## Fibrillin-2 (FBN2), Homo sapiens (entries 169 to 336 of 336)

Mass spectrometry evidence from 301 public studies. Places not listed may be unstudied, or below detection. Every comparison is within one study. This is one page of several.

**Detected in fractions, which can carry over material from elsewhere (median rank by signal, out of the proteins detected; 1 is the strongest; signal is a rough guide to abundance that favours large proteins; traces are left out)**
- iPSC-derived cardiomyocytes, culture medium: no. 66 of 1500 (1 study)
- mesenchymal stromal cells, extracellular vesicles: no. 87 of 2200 (1 study)
- WI-26 fibroblasts, culture medium: no. 97 of 2000 (1 study)
- IMR-90 cells, culture medium: no. 40 of 270 (1 study)
- breast fibroblasts, extracellular vesicles: no. 92 of 1100 (1 study)
- mesenchymal stem cells, culture medium: no. 86 of 950 (1 study)
- bone marrow mesenchymal stromal cells, culture medium: no. 120 of 1900 (1 study)
- Expi293F cells, extracellular vesicles: no. 160 of 2900 (1 study)
- HUVEC, culture medium: no. 190 of 3100 (1 study)
- fibroblasts, organelles (Homo sapiens with Murine respirovirus): no. 280 of 6700 (1 study)
- lung scaffold, decellularized extracellular matrix: no. 80 of 480 (1 study)
- fibroblasts, organelles: no. 310 of 6700 (1 study)
- amniotic epithelial cells, culture medium: no. 120 of 890 (1 study)
- RPE-1 cells, culture medium: no. 84 of 410 (1 study)
- 1411H cells, culture medium: no. 140 of 990 (1 study)
- brain tumor, extracellular matrix: no. 83 of 340 (1 study)
- glioblastoma cells, culture medium: no. 230 of 2400 (1 study)
- U2OS cells, mitochondria: no. 220 of 2100 (1 study)
- Man-13 embryonic stem cells, culture medium: no. 260 of 2300 (1 study)
- blood vessel organoids, secretome: no. 120 of 510 (1 study)
- A549 cells, culture medium: no. 300 of 2900 (2 studies, 110 to 480)
- HNSCC cell lines, culture medium: no. 310 of 3000 (1 study)
- pancreatic stellate cells, culture medium: no. 270 of 2100 (1 study)
- fibroblasts, culture medium: no. 180 of 970 (2 studies, 23 to 350)
- HEK293T cells, extracellular vesicles: no. 280 of 2100 (3 studies, 280 to 500)
- adipose-derived stem cells, culture medium: no. 160 of 700 (1 study)
- brain microvascular endothelial cells, extracellular vesicles: no. 310 of 2200 (2 studies, 270 to 360)
- amniotic mesenchymal stem cells, culture medium: no. 210 of 970 (1 study)
- bone marrow mesenchymal stem cells, culture medium: no. 220 of 870 (1 study)
- fibroblasts, nucleus: no. 610 of 6600 (1 study)
- induced pluripotent stem cells, culture medium: no. 300 of 1600 (1 study)
- fibroblasts, nucleus (Homo sapiens with Murine respirovirus): no. 620 of 6600 (1 study)
- cardiac progenitor cells, extracellular vesicles: no. 250 of 1100 (1 study)
- iPSC-derived cardiac fibroblast matrix, decellularized extracellular matrix: no. 600 of 5700 (1 study)
- iPSC-derived astrocytes, culture medium: no. 520 of 3100 (1 study)
- colorectal cancer cell lines, culture medium: no. 610 of 4100 (1 study)
- pancreatic cancer cell lines, culture medium: no. 650 of 4100 (1 study)
- HUVEC, extracellular matrix deposit: no. 420 of 1700 (1 study)
- AC16 cells, extracellular vesicles: no. 460 of 2000 (1 study)
- lung cancer cell lines, culture medium: no. 670 of 4100 (1 study)
- blood plasma, depleted of abundant proteins: no. 560 of 2600 (2 studies, 520 to 610)
- amniotic fluid, extracellular vesicles: no. 770 of 4100 (2 studies, 670 to 880)
- kidney organoids, cellular fraction: no. 1100 of 4100 (1 study)

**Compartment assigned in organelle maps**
- endoplasmic reticulum (UniProt gives secreted and extracellular space): MRC-5 cells, U2OS cells, HEK293 cells, THP-1 cells, A549 cells
- nucleus (UniProt gives secreted and extracellular space): NCI-H1568 cells, NCI-H727 cells, SGBS adipocytes

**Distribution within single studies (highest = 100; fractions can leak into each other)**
- thyroid cancer cells 100, pleura cancer cell lines 55, ovary cancer cell lines 48, urinary tract cancer cells 43, down to prostate cancer cell lines 11
- MDA-MB-157 cells 100, HCC1143 cells 35, HCC38 cells 26, CAL-51 cells 26, down to MCF7 cells 17
- foreskin fibroblasts 100, embryoid bodies 41, induced pluripotent stem cells 8
- embryoid bodies 100, foreskin fibroblasts 38, embryonic stem cells 27
- embryoid bodies 100, foreskin fibroblasts 56, embryonic stem cells 28
- Kasumi-1 cells 100, THP-1 cells 84, OCI-AML5 cells 43, SKM-1 cells 37, down to KG-1 cells 8
- Kasumi-10 cells 100, COG-LL-319h cells 92, Kasumi-2 cells 85, SEM cells 83, down to NALL-1 cells 20
- HEK293T cells 100, SK-N-AS cells 78, Jurkat cells 76, CAL-33 cells 21
- U2OS cells 100, RPE1 cells 39, HEK293T cells 21, HCT116 cells 4
- cancer-associated fibroblasts culture medium 100, colorectal cancer cell lines culture medium 9, lung cancer cell lines culture medium 8, pancreatic cancer cell lines culture medium 8
- fractions of neural stem cells: nucleus 100, cytosol 42, whole 38
- fractions of HEK293T cells: REEP5-positive ER membrane vesicles 100, microsomes 16, whole 7

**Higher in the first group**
- actinomycin D + nutlin-3a vs untreated, in human A549 lung carcinoma cells (lysate): 5.5x (n=3)
- cisplatin vs dimethylformamide vehicle, in human A549 lung carcinoma cells: 1.8x (n=5)
- doxycycline-induced EWSR1-FLI1 knockdown vs untreated, in human A673 Ewing sarcoma cells with doxycycline-inducible EWSR1-FLI1 shRNA: 1.6x (n=3)
- LPS (24 h) vs untreated, in differentiated polarized monolayers of human ARPE-19 cells: 1.5x (n=3)
- osteogenic induction for 14 days vs growth medium (day 0), mock control cells, in human ASC/TERT1 adipose-derived mesenchymal stem cells carrying an empty vector: quantified only in mock day 14 (n=3)
- third trimester vs first trimester, unassisted conception, in blood plasma of women with a live birth after infertility: 55x (n=4)
- development group (neonates and infants) vs children and adults, in brain microvessels isolated from post-mortem human cortex: 7.9x (n=10)
- day 25 vs day 0 of differentiation, in human cerebral organoids derived from stem cells: 2.1x (n=4)
- colorectal cancer vs adenoma, in colorectal carcinoma tissue vs colorectal adenoma tissue: 1.9x (n=30)
- embryoid bodies vs iPSCs, in embryoid bodies differentiated from human hi12 iPSCs vs human hi12 induced pluripotent stem cells: 4.5x (n=3)
- embryoid body differentiation vs undifferentiated stem cells, in embryoid bodies differentiated from human H9 embryonic stem cells vs human H9 embryonic stem cells: 3.7x (n=3)
- embryoid body differentiation vs undifferentiated stem cells, in embryoid bodies differentiated from human HS980 embryonic stem cells vs human HS980 embryonic stem cells: 3.4x (n=3)
- FLAG-UPF3A overexpression vs wild type, in human HEK293 cells: quantified only in UPF3A overexpression (n=4)
- chronic heat stress 39 °C for 1 day vs 37 °C, wild type, in human HEK293T cells: 1.6x (n=3)
- chronic heat stress 39 °C for 4 days vs 37 °C, wild type, in human HEK293T cells: 1.7x (n=3)
- NCGC-6782 (1 µM, 24 h) vs DMSO, in human HT-1080 cells: 3x (n=4)
- replicative senescent vs proliferative, in NP-40-insoluble fraction of human IMR90 lung fibroblasts: 1.8x (n=4)
- DMAG-17 (3 days) vs untreated, in proliferative early-passage human IMR90 lung fibroblasts: 2.3x (n=3)
- induced hepatocytes vs iPSCs, both control, in induced hepatocytes differentiated from human iPSCs in culture vs human induced pluripotent stem cells: 1.9x (n=5)
- day 8 vs day 0 of neuronal differentiation, in H9 human embryonic stem cells differentiating into induced neurons by NGN2 induction: 1.4x (n=2)
- day 10 vs day 0 of neuronal differentiation, in H9 human embryonic stem cells differentiating into induced neurons by NGN2 induction: 1.4x (n=2)
- day 12 vs day 0 of neuronal differentiation, in H9 human embryonic stem cells differentiating into induced neurons by NGN2 induction: 1.6x (n=2)
- day 60 vs day 5 of maturation, cTnC D65A mutant, in human iPSC-derived cardiomyocytes: 1.8x (n=3)
- day 17 of differentiation vs day 0, in human induced pluripotent stem cells differentiated into keratinocytes in culture: 2.8x (n=5)
- day 10 of neuronal differentiation vs undifferentiated iPSCs, in human KOLF2.1J iPSCs differentiated into neurons in culture: 4.3x (n=5)
- day 4 of differentiation vs day 0 iPSCs, in human Ff-I01 iPSCs differentiated into hepatocyte-like cells in 2D culture: 2.3x (n=2)
- day 7 of differentiation vs day 0 iPSCs, in human Ff-I01 iPSCs differentiated into hepatocyte-like cells in 2D culture: 1.7x (n=3)
- day 9 of differentiation vs day 0 iPSCs, in human Ff-I01 iPSCs differentiated into hepatocyte-like cells in 2D culture: 3.6x (n=3)
- day 11 of differentiation vs day 0 iPSCs, in human Ff-I01 iPSCs differentiated into hepatocyte-like cells in 2D culture: 5.8x (n=3); this study has 3 more such comparisons
- day 34 vs day 22 of differentiation, in kidney organoids differentiated from human induced pluripotent stem cells: 6.5x (n=3)
- 25% cell-free amniotic fluid vs serum-free medium alone, in human LX2 hepatic stellate cells: 1.6x (n=3)
- 25% cell-free amniotic fluid vs none, both with TGFb, in human LX2 hepatic stellate cells: 1.7x (n=3)
- doxycycline-induced EWSR1-FLI1 knockdown vs untreated, in human MHH-ES-1 Ewing sarcoma cells with doxycycline-inducible EWSR1-FLI1 shRNA: 1.5x (n=3)
- TGFb1 (20 ng/ml, 5 h) vs untreated, both with control siRNA, in conditioned medium of immortalized Duchenne muscular dystrophy human myotubes: 5.6x (n=3)
- TGFb1 (20 ng/ml, 5 h) vs untreated, both with SETDB1 knockdown, in conditioned medium of immortalized Duchenne muscular dystrophy human myotubes: 5.4x (n=3)
- HPV8-E7 wild type vs empty vector, in culture supernatant of human N/TERT keratinocytes grown on fibronectin: 1.6x (n=6)
- PC3 prostate cancer cells vs benign RWPE-1 cells, both in MEM, in human PC3 prostate cancer cells vs human RWPE-1 benign prostate epithelial cells: quantified only in PC3 (n=3)
- 10 µM TBBPA vs DMSO (8 days), in in vitro differentiated human SGBS adipocytes: 4.4x (n=4)
- 10 µM TCBPA vs DMSO (8 days), in in vitro differentiated human SGBS adipocytes: 1.6x (n=4)
- 3D culture vs 2D culture, in human SK-HEP-1 hepatocellular carcinoma cells: 4x (n=4)
- synovial sarcoma vs undifferentiated pleomorphic sarcoma, in formalin-fixed paraffin-embedded soft tissue sarcoma tumours from patients: 1.5x (n=8)
- sham-irradiated cultures at 7 days vs 1 day, in 3D aggregates of human embryonic stem cell-derived cardiomyocytes (H9 line), 60 days old: 4.3x (n=5)
- aging vs control, in human WI-38 fibroblast cells: 4.2x

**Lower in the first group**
- HSL siRNA knockdown vs control GFP siRNA, in conditioned medium of human adipocytes differentiated in culture from adipose-derived stem cells: 2.3x (n=8)
- about 26 weeks vs about 20 weeks of gestation, in albumin-depleted amniotic fluid from pregnant women: 1.3x (n=7)
- about 31-33 weeks vs about 20 weeks of gestation, in albumin-depleted amniotic fluid from pregnant women: 1.6x (n=7)
- term vs second trimester gestation, in extracellular vesicles isolated from human amniotic fluid: 3.2x (n=6)
- hESC-macrophage engraftment vs no macrophages, day 14, in engineered cardiac microtissues from human embryonic stem cell-derived cardiomyocytes and fibroblasts: 2.4x (n=9)
- Torin vs DMSO, in cultured human cells (FamC set): 1.4x (n=4)
- leader vs follower subpopulation, in conditioned medium of human H1299 leader subpopulation cells vs conditioned medium of human H1299 follower subpopulation cells: quantified only in Follower (n=4)
- 14 days of differentiation (PBS) vs undifferentiated, in human neural stem cells differentiated in culture for 14 days vs human neural stem cells in culture: 2.5x (n=3)
- HSV-1 infection 36 h vs 0 h, in human gingival fibroblasts cultured in vitro: 2.1x (n=3)
- HSV-1 infection 48 h vs 0 h, in human gingival fibroblasts cultured in vitro: 2.1x (n=3)
- HSV-1 infection 72 h vs 0 h, in human gingival fibroblasts cultured in vitro: 1.9x (n=3)
- V8 protease (24 h) vs vehicle control, in culture medium of human HaCaT keratinocytes: 2.7x (n=5)
- KRAS G12D vs wild-type KRAS expression, in human HEK293 Flp-In T-REx cells with tetracycline-induced KRAS-APEX2 fusion: 1.6x (n=3)
- KRAS G13D vs wild-type KRAS expression, in human HEK293 Flp-In T-REx cells with tetracycline-induced KRAS-APEX2 fusion: 2.1x (n=3)
- BI03058451 (1 µM, 24 h) vs DMSO, in human HEK293 cells: 2.1x (n=3)
- cycloheximide (100 µg/ml, 24 h) vs DMSO, in human HEK293 cells: 2.1x (n=3)
- CC-885 (1 µM, 24 h) vs DMSO, in human HEK293 cells: 2.1x (n=3)
- hypoxia (1% O2, 1 week) vs normoxia (21% O2), in human HEK293 wild-type cells: 2.7x (n=3)
- MLN4924 vs DMSO in complete medium, in human HEK293T cells: 1.6x (n=4)
- MLN4924 vs DMSO in cysteine-free medium, in human HEK293T cells: 1.8x (n=4)
- MVA infection (4 h) vs mock-infected, in human HFFF-TERT telomerase-immortalised foreskin fibroblasts: 1.9x (n=2)
- MVA infection (8 h) vs mock-infected, in human HFFF-TERT telomerase-immortalised foreskin fibroblasts: 2.3x (n=2)
- MVA infection (12 h) vs mock-infected, in human HFFF-TERT telomerase-immortalised foreskin fibroblasts: 3x (n=2)
- MVA infection (18 h) vs mock-infected, in human HFFF-TERT telomerase-immortalised foreskin fibroblasts: 2.4x (n=2); this study has 2 more such comparisons
- narciclasine (24 h) vs DMSO, in human HMC3 microglial cells: 2.2x (n=3)
- Torin2 (24 h) vs DMSO, in human HMC3 microglial cells: 2x (n=3)
- day 7 of neuronal induction vs undifferentiated iPSCs, in human iPSC-derived cells carrying doxycycline-inducible NGN2, cultured feeder-free: quantified only in iPSC (n=3)
- day 14 of neuronal induction vs undifferentiated iPSCs, in human iPSC-derived cells carrying doxycycline-inducible NGN2, cultured feeder-free: 9.5x (n=3)
- iPSC 201B7 vs parental dermal fibroblasts, in human induced pluripotent stem cells 201B7 vs human dermal fibroblasts HDF1388 in culture: 7x (n=3)
- passage 0 vs day 17 of differentiation, in human induced pluripotent stem cells differentiated into keratinocytes in culture: 1.7x (n=5)
- formalin-fixed paraffin-embedded vs fresh frozen preservation, in WHO grade I meningioma tumour tissue from patients: 2.8x (n=8)
- baicalein vs control, both stimulated with TGF-β1, in human MRC-5 lung fibroblast cells: 2.1x (n=3)
- BCL2 inhibitor (72 h) vs DMSO, in human high-grade serous ovarian cancer cells: 6x (n=3)
- MEK inhibitor (72 h) vs DMSO, in human high-grade serous ovarian cancer cells: 4.6x (n=3)
- SHP099 vs DMSO, in conditioned medium of human pancreatic stellate cells: 1.8x (n=3)
- compound T (48 h) vs DMSO, in human PC3 cells: 2.3x (n=3)
- 12 h after enzymatic dissociation vs undissociated monolayer, in human induced pluripotent stem cell-derived retinal pigment epithelium monolayers: 3.3x (n=3)
- 48 h after enzymatic dissociation vs undissociated monolayer, in human induced pluripotent stem cell-derived retinal pigment epithelium monolayers: 2.9x (n=3)
- CTCF degradation by IAA (12 h) vs untreated, in human SEM B-cell acute lymphoblastic leukemia cells carrying an auxin-inducible degron on CTCF: 2.6x (n=3)
- CTCF degradation by IAA (24 h) vs untreated, in human SEM B-cell acute lymphoblastic leukemia cells carrying an auxin-inducible degron on CTCF: 3.4x (n=3)
- CTCF degradation by IAA (48 h) vs untreated, in human SEM B-cell acute lymphoblastic leukemia cells carrying an auxin-inducible degron on CTCF: 3.3x (n=3)
- 39 °C vs 37 °C in non-silencing control cells, in human U-2 OS osteosarcoma cells: quantified only in control 37 °C (n=4)
- H2O2 (60 min) vs untreated, in chromatin fraction of human U2OS cells: 2.5x (n=4)

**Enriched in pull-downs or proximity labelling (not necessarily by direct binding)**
- extracellular vesicles vs conditioned medium, in extracellular vesicles from primary human adipose-derived stem/stromal cells cultured in serum-free medium vs conditioned medium of primary human adipose-derived stem/stromal cells cultured in serum-free medium: quantified only in ASC vesicles (n=3)
- nanoparticle set B enrichment vs no nanoparticles, in human cerebrospinal fluid peptides in the flow-through of mixed-mode anion exchange glycopeptide enrichment: quantified only in Nanoparticle B (n=2)
- E326K GCase pull-down vs empty vector control, in anti-FLAG pull-downs from human Flp-In T-REx HEK293 cells inducibly expressing V5-FLAG-tagged GCase or empty vector: 5.9x (n=2)
- L444P GCase pull-down vs empty vector control, in anti-FLAG pull-downs from human Flp-In T-REx HEK293 cells inducibly expressing V5-FLAG-tagged GCase or empty vector: 6.4x (n=2)
- GFP-TRIB3 pull-down vs GFP alone, in anti-GFP pull-downs from human HEK293T cells transiently expressing GFP-fusion proteins: 10x (n=3)
- GFP-TRIB3 N-terminal deletion pull-down vs GFP alone, in anti-GFP pull-downs from human HEK293T cells transiently expressing GFP-fusion proteins: 10x (n=3)
- GFP-TRIB3 C-terminal deletion pull-down vs GFP alone, in anti-GFP pull-downs from human HEK293T cells transiently expressing GFP-fusion proteins: 16x (n=3)
- biotinylated glycoproteins vs non-biotinylated background, parental cells, in culture medium of human 293T cells: 1200x (n=4)
- biotinylated glycoproteins vs non-biotinylated background, TECPR2 mutant cells, in culture medium of human 293T cells: 370x (n=4)
- GPER1-APEX2 proximity labelling vs APEX2-NES control, in streptavidin pull-downs of biotinylated proteins from human HEK293T cells transiently expressing APEX2 fusion proteins: quantified only in GPER1-APEX2 (n=3)
- GPER1-APEX2 with estradiol vs APEX2-NES control, in streptavidin pull-downs of biotinylated proteins from human HEK293T cells transiently expressing APEX2 fusion proteins: quantified only in GPER1-APEX2 + E2 (n=3)

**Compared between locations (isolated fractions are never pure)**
- CAF secretome vs colorectal cancer cell secretome, in Homo sapiens culture medium: 7.4x higher (n=9)
- P1 subpopulation vs unfractionated bulk sEVs, in Homo sapiens cardiac progenitor cells extracellular vesicles: 12x lower (n=4)
- P2 subpopulation vs unfractionated bulk sEVs, in Homo sapiens cardiac progenitor cells extracellular vesicles: 4.3x lower (n=4)
- P3 subpopulation vs unfractionated bulk sEVs, in Homo sapiens cardiac progenitor cells extracellular vesicles: 1.9x higher (n=4)
- P3 vs P2 subpopulation, in small extracellular vesicles from human cardiac progenitor cell cultures, SEC-separated: 7.9x higher (n=4)
- cultured fibroblasts vs cultured keratinocytes, in Homo sapiens: 7.7x higher (n=5)
- fibroblasts vs iPSCs, in Homo sapiens: 11x higher (n=3)
- foreskin fibroblasts vs H9 embryonic stem cells, in Homo sapiens: 1.4x higher (n=3)
- foreskin fibroblasts vs HS980 embryonic stem cells, in Homo sapiens: 1.9x higher (n=3)
- blood vessels vs alveoli, in laser-microdissected formalin-fixed paraffin-embedded lung sections from people with idiopathic pulmonary fibrosis: 14x higher (n=3)
- extracellular vesicle fraction vs soluble factor fraction, in serum-free conditioned medium of human MRC5 lung fibroblasts: 4.8x lower (n=5)
- nucleus vs whole cell input, in human neural stem cells: 2.6x higher (n=4)
- nucleus vs cytosol, in human neural stem cells: 2.4x higher (n=4)

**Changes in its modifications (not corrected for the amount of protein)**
- S2810 and/or S2814 phosphorylation (P35556): cisplatin for 24 h vs untreated, V5-CT45 cells, in human OVCAR5 ovarian cancer cells: 1.9x lower (n=4)